== epd (D-erythrose-4-phosphate dehydrogenase), Proteus mirabilis ==

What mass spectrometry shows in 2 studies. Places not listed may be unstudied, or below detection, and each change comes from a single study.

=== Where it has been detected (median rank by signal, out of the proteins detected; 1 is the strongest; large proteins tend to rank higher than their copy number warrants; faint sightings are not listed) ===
- cultured cells [no. 690 of 1700 (1 study)]
- biofilm (Proteus mirabilis with Escherichia coli) [no. 1700 of 5300 (1 study)]
- biofilm (Proteus mirabilis with Escherichia coli with Enterococcus faecalis) [no. 1800 of 5700 (1 study)]
- biofilm (Proteus mirabilis with Enterococcus faecalis) [no. 1800 of 5000 (1 study)]